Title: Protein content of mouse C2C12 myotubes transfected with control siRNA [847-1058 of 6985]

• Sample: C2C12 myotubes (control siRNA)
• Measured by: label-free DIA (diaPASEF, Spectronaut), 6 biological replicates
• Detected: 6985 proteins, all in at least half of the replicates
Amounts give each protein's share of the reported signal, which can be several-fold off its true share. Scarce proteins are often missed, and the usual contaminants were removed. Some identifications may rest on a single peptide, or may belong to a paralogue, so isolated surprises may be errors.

rank	symbol	name	share (%)
847	Dynlrb1	Dynein light chain roadblock-type 1	0.025
848	Rab14	Ras-related protein Rab-14	0.025
849	Rrbp1	Ribosome-binding protein 1	0.025
850	Endod1	Endonuclease domain-containing 1 protein	0.025
851	Actr1b	Beta-centractin	0.025
852	Slc2a1	Solute carrier family 2, facilitated glucose transporter member 1	0.025
853	Derl1	Derlin-1	0.025
854	Smarcc1	SWI/SNF complex subunit SMARCC1	0.025
855	Eml1	Echinoderm microtubule-associated protein-like 1	0.025
856	Flot2	Flotillin-2	0.025
857	Lamtor1	Ragulator complex protein LAMTOR1	0.025
858	Srprb	Signal recognition particle receptor subunit beta	0.025
859	Sec11a	Signal peptidase complex catalytic subunit SEC11A	0.025
860	Phgdh	D-3-phosphoglycerate dehydrogenase	0.025
861	Macrod1	ADP-ribose glycohydrolase MACROD1	0.024
862	Fdps	Farnesyl pyrophosphate synthase	0.024
863	Blmh	Bleomycin hydrolase	0.024
864	Eif2s2	Eukaryotic translation initiation factor 2 subunit 2	0.024
865	Capns1	Calpain small subunit 1	0.024
866	Ttc4	Tetratricopeptide repeat protein 4	0.024
867	Vma21	Vacuolar ATPase assembly integral membrane protein Vma21	0.024
868	Rps15	Small ribosomal subunit protein uS19	0.024
869	Golga2	Golgin subfamily A member 2	0.024
870	Bak1	Bcl-2 homologous antagonist/killer	0.024
871	Prkar1a	cAMP-dependent protein kinase type I-alpha regulatory subunit	0.024
872	Ssb	Lupus La protein homolog	0.024
873	Fth1	Ferritin heavy chain	0.024
874	Fkbp1a	Peptidyl-prolyl cis-trans isomerase FKBP1A	0.024
875	Afg3l1	Mitochondrial inner membrane m-AAA protease component AFG3L1	0.024
876	Prdx4	Peroxiredoxin-4	0.024
877	Top2b	DNA topoisomerase 2-beta	0.024
878	Emc7	Endoplasmic reticulum membrane protein complex subunit 7	0.024
879	Sun1	SUN domain-containing protein 1	0.024
880	Psma1	Proteasome subunit alpha type-1	0.024
881	Pdlim3	PDZ and LIM domain protein 3	0.024
882	Zyx	Zyxin	0.024
883	Chrng	Acetylcholine receptor subunit gamma	0.024
884	Ap2m1	AP-2 complex subunit mu	0.024
885	Ethe1	Persulfide dioxygenase ETHE1, mitochondrial	0.024
886	Hspa4l	Heat shock 70 kDa protein 4L	0.024
887	Aimp1	Aminoacyl tRNA synthase complex-interacting multifunctional protein 1	0.024
888	Atpif1	ATPase inhibitory factor 1	0.024
889	Cpt2	Carnitine O-palmitoyltransferase 2, mitochondrial	0.024
890	Serbp1	SERPINE1 mRNA-binding protein 1	0.024
891	Ndufb3	NADH dehydrogenase [ubiquinone] 1 beta subcomplex subunit 3	0.024
892	Phldb2	Pleckstrin homology-like domain family B member 2	0.024
893	Hsd17b4	Peroxisomal multifunctional enzyme type 2	0.024
894	Ap2b1	AP-2 complex subunit beta	0.024
895	Acot7	Cytosolic acyl coenzyme A thioester hydrolase	0.024
896	Api5	Apoptosis inhibitor 5	0.024
897	Anp32b	Acidic leucine-rich nuclear phosphoprotein 32 family member B	0.023
898	Hint2	Adenosine 5'-monophosphoramidase HINT2	0.023
899	Mtx1	Metaxin-1	0.023
900	Rps26	Small ribosomal subunit protein eS26	0.023
901	Mlec	Malectin	0.023
902	Srsf6	Serine/arginine-rich splicing factor 6	0.023
903	Mpst	3-mercaptopyruvate sulfurtransferase	0.023
904	Fbl	rRNA 2'-O-methyltransferase fibrillarin	0.023
905	Flii	Protein flightless-1 homolog	0.023
906	Sars1	Serine--tRNA ligase, cytoplasmic	0.023
907	Bag3	BAG family molecular chaperone regulator 3	0.023
908	Prep	Prolyl endopeptidase	0.023
909	Snrnp200	U5 small nuclear ribonucleoprotein 200 kDa helicase	0.023
910	Abcf1	ATP-binding cassette sub-family F member 1	0.023
911	Mthfd2	Bifunctional methylenetetrahydrofolate dehydrogenase/cyclohydrolase, mitochondrial	0.023
912	Has1	Hyaluronan synthase 1	0.023
913	Tmed1	Transmembrane emp24 domain-containing protein 1	0.023
914	Phyhip	Phytanoyl-CoA hydroxylase-interacting protein	0.023
915	Lemd2	LEM domain-containing protein 2	0.023
916	Grn	Progranulin	0.023
917	Eif1	Eukaryotic translation initiation factor 1	0.023
918	Rcn2	Reticulocalbin-2	0.023
919	Ctnnb1	Catenin beta-1	0.023
920	Palm	Paralemmin-1	0.023
921	Napa	Alpha-soluble NSF attachment protein	0.023
922	Mrps28	Small ribosomal subunit protein bS1m	0.023
923	Fads3	Fatty acid desaturase 3	0.023
924	Glg1	Golgi apparatus protein 1	0.023
925	Snrpe	Small nuclear ribonucleoprotein E	0.023
926	Glrx5	Glutaredoxin-related protein 5, mitochondrial	0.023
927	Eif1a	Eukaryotic translation initiation factor 1A	0.023
928	Bclaf1	Bcl-2-associated transcription factor 1	0.023
929	Strn3	Striatin-3	0.023
930	Rpl38	Large ribosomal subunit protein eL38	0.023
931	Copb1	Coatomer subunit beta	0.023
932	Ybx3	Y-box-binding protein 3	0.022
933	Dnajc11	DnaJ homolog subfamily C member 11	0.022
934	Pmpcb	Mitochondrial-processing peptidase subunit beta	0.022
935	Cacna1s	Voltage-dependent L-type calcium channel subunit alpha-1S	0.022
936	Ndufb1	NADH dehydrogenase [ubiquinone] 1 beta subcomplex subunit 1	0.022
937	Fubp1	Far upstream element-binding protein 1	0.022
938	Gatm	Glycine amidinotransferase, mitochondrial	0.022
939	Flot1	Flotillin-1	0.022
940	Pgrmc1	Membrane-associated progesterone receptor component 1	0.022
941	Anxa8	Annexin A8	0.022
942	Pcna	Proliferating cell nuclear antigen	0.022
943	Gorasp2	Golgi reassembly-stacking protein 2	0.022
944	Card19	Caspase recruitment domain-containing protein 19	0.022
945	Kif5b	Kinesin-1 heavy chain	0.022
946	Eci2	Enoyl-CoA delta isomerase 2	0.022
947	Pgm1	Phosphoglucomutase-1	0.022
948	Hexb	Beta-hexosaminidase subunit beta	0.022
949	Tpm3	Tropomyosin alpha-3 chain	0.022
950	Acp2	Lysosomal acid phosphatase	0.022
951	Gars1	Glycine--tRNA ligase	0.022
952	Atad3a	ATPase family AAA domain-containing protein 3A	0.022
953	Tor3a	Torsin-3A	0.022
954	Itm2b	Integral membrane protein 2B	0.022
955	Psma4	Proteasome subunit alpha type-4	0.022
956	Eif3h	Eukaryotic translation initiation factor 3 subunit H	0.022
957	Snap47	Synaptosomal-associated protein 47	0.022
958	Atp2b1	Plasma membrane calcium-transporting ATPase 1	0.022
959	Acly	ATP-citrate synthase	0.022
960	Ube2d3/Ube2d2	Ubiquitin-conjugating enzyme E2 D3	0.022
961	Dbt	Lipoamide acyltransferase component of branched-chain alpha-keto acid dehydrogenase complex, mitochondrial	0.022
962	Eif2s1	Eukaryotic translation initiation factor 2 subunit 1	0.022
963	Tm9sf2	Transmembrane 9 superfamily member 2	0.022
964	Fkbp9	Peptidyl-prolyl cis-trans isomerase FKBP9	0.022
965	Alyref	THO complex subunit 4	0.021
966	Rpl35	Large ribosomal subunit protein uL29	0.021
967	Hdhd3	Haloacid dehalogenase-like hydrolase domain-containing protein 3	0.021
968	Iars2	Isoleucine--tRNA ligase, mitochondrial	0.021
969	Nolc1	Nucleolar and coiled-body phosphoprotein 1	0.021
970	Uqcc1	Ubiquinol-cytochrome c reductase complex assembly factor 1	0.021
971	Sntb1	Beta-1-syntrophin	0.021
972	Hm13	Signal peptide peptidase	0.021
973	Tsfm	Elongation factor Ts, mitochondrial	0.021
974	Hspa4	Heat shock 70 kDa protein 4	0.021
975	Pgd	6-phosphogluconate dehydrogenase, decarboxylating	0.021
976	Farsb	Phenylalanine--tRNA ligase beta subunit	0.021
977	Thbs1	Thrombospondin-1	0.021
978	Npc1	NPC intracellular cholesterol transporter 1	0.021
979	Yars1	Tyrosine--tRNA ligase, cytoplasmic	0.021
980	Sec13	Protein SEC13 homolog	0.021
981	Tmed7	Transmembrane p24-trafficking protein 7	0.021
982	Tpp2	Tripeptidyl-peptidase 2	0.021
983	Bphl	Serine hydrolase BPHL	0.021
984	Nptn	Neuroplastin	0.021
985	Pcca	Propionyl-CoA carboxylase alpha chain, mitochondrial	0.021
986	Cttn	Src substrate cortactin	0.021
987	Rbm8a	RNA-binding protein 8A	0.021
988	Ufd1	Ubiquitin recognition factor in ER-associated degradation protein 1	0.021
989	Isca2	Iron-sulfur cluster assembly 2 homolog, mitochondrial	0.021
990	Cdhr4	Cadherin-related family member 4	0.021
991	Poldip2	Polymerase delta-interacting protein 2	0.02
992	Dlgap4	Disks large-associated protein 4	0.02
993	Cdk1	Cyclin-dependent kinase 1	0.02
994	Gfm1	Elongation factor G, mitochondrial	0.02
995	Mvp	Major vault protein	0.02
996	Dag1	Dystroglycan 1	0.02
997	Rcn1	Reticulocalbin-1	0.02
998	Stoml2	Stomatin-like protein 2, mitochondrial	0.02
999	Nop56	Nucleolar protein 56	0.02
1000	Safb2	Scaffold attachment factor B2	0.02
1001	Eif3d	Eukaryotic translation initiation factor 3 subunit D	0.02
1002	Apobec2	C->U-editing enzyme APOBEC-2	0.02
1003	Hsd17b8	(3R)-3-hydroxyacyl-CoA dehydrogenase	0.02
1004	Zdbf2	DBF4-type zinc finger-containing protein 2 homolog	0.02
1005	Clpx	ATP-dependent clpX-like chaperone, mitochondrial	0.02
1006	Arpc3	Actin-related protein 2/3 complex subunit 3	0.02
1007	Hsd17b12	Very-long-chain 3-oxoacyl-CoA reductase	0.02
1008	Dhrs1	Dehydrogenase/reductase SDR family member 1	0.02
1009	Gm20431	Predicted gene 20431	0.02
1010	Dnpep	Aspartyl aminopeptidase	0.02
1011	Tfam	Transcription factor A, mitochondrial	0.02
1012	Col12a1	Collagen alpha-1(XII) chain	0.02
1013	Cdh15	Cadherin-15	0.02
1014	Sf3b1	Splicing factor 3B subunit 1	0.02
1015	Dcaf8	DDB1- and CUL4-associated factor 8	0.02
1016	Surf4	Surfeit locus protein 4	0.02
1017	Mtx2	Metaxin-2	0.02
1018	Ap2a2	AP-2 complex subunit alpha-2	0.02
1019	Faf2	FAS-associated factor 2	0.02
1020	Psat1	Phosphoserine aminotransferase	0.02
1021	Mrps23	Small ribosomal subunit protein mS23	0.02
1022	Pafah1b2	Platelet-activating factor acetylhydrolase IB subunit alpha2	0.02
1023	Tpp1	Tripeptidyl-peptidase 1	0.02
1024	Trim55	Tripartite motif-containing 55	0.019
1025	Mrps22	Small ribosomal subunit protein mS22	0.019
1026	Rmdn1	Regulator of microtubule dynamics protein 1	0.019
1027	Hint1	Adenosine 5'-monophosphoramidase HINT1	0.019
1028	Fdxr	NADPH:adrenodoxin oxidoreductase, mitochondrial	0.019
1029	Dnal1	Dynein axonemal light chain 1	0.019
1030	Cox7a2	Cytochrome c oxidase subunit 7A2, mitochondrial	0.019
1031	Vti1b	Vesicle transport through interaction with t-SNAREs homolog 1B	0.019
1032	Ruvbl2	RuvB-like 2	0.019
1033	Coro1c	Coronin-1C	0.019
1034	Tars1	Threonine--tRNA ligase 1, cytoplasmic	0.019
1035	Psmd3	26S proteasome non-ATPase regulatory subunit 3	0.019
1036	Ly6e	Lymphocyte antigen 6E	0.019
1037	Rbbp7	Histone-binding protein RBBP7	0.019
1038	Ruvbl1	RuvB-like 1	0.019
1039	Rps27	Small ribosomal subunit protein eS27	0.019
1040	Pdlim4	PDZ and LIM domain protein 4	0.019
1041	Mtarc2	Mitochondrial amidoxime reducing component 2	0.019
1042	Abcb6	ATP-binding cassette sub-family B member 6	0.019
1043	Tnpo1	Transportin-1	0.019
1044	Cirbp	Cold-inducible RNA-binding protein	0.019
1045	Psma2	Proteasome subunit alpha type-2	0.019
1046	Rps24	Small ribosomal subunit protein eS24	0.019
1047	Me2	NAD-dependent malic enzyme, mitochondrial	0.019
1048	Atp5mj	ATP synthase F(0) complex subunit j, mitochondrial	0.019
1049	Ndufa9	NADH dehydrogenase [ubiquinone] 1 alpha subcomplex subunit 9, mitochondrial	0.019
1050	Dad1	Dolichyl-diphosphooligosaccharide--protein glycosyltransferase subunit DAD1	0.019
1051	Esd	S-formylglutathione hydrolase	0.019
1052	Myom2	Myomesin 2	0.019
1053	Gls	Glutaminase kidney isoform, mitochondrial	0.019
1054	Rpl30	Large ribosomal subunit protein eL30	0.019
1055	Gm20498	Predicted gene 20498	0.019
1056	Qki	KH domain-containing RNA-binding protein QKI	0.019
1057	Mrpl37	Large ribosomal subunit protein mL37	0.019
1058	Epb41l2	Band 4.1-like protein 2	0.019